Transposase (PP_0637) in Pseudomonas putida [Q877Q0]

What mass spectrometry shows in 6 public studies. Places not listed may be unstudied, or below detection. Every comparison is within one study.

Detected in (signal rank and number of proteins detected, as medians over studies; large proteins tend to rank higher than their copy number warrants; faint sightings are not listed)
- cultured cells — rank 1300 of 2100 (5 studies, 380 to 1900)

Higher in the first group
- evolved strain LSM1 vs parental strain JE3692, both in glucose minimal medium, in cells of engineered Pseudomonas putida KT2440 strains: 9× (n=4)

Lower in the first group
- isoprenol vs no isoprenol, in Pseudomonas putida KT2440 strain HGL0640 cultured in M9 glucose medium: 1.9× (n=3)